Pre-mRNA-splicing factor syf1 (msp-41) in Neurospora crassa

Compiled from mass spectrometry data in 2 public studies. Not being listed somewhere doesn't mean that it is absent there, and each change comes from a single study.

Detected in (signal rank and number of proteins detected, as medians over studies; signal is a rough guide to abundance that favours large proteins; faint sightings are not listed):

• cultured cells: no. 1700 of 2800 (1 study)
• mycelium: no. 2000 of 3600 (1 study)
• conidia: no. 2100 of 3600 (1 study)